# Os02g0712000 (Os02g0712000 protein) in Oryza sativa [A0A0P0VNU6]

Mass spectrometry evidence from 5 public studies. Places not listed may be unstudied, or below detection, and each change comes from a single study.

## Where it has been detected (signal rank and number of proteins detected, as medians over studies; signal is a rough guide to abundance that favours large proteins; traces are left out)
- leaf | no. 920 of 7500 (3 studies, 730 to 1300)
- shoot | no. 780 of 4300 (1 study)
- seed | no. 1300 of 6000 (1 study)
- shoot (Oryza sativa with Rhizoctonia solani) | no. 1400 of 4300 (1 study)
- seedling | no. 2100 of 4200 (1 study)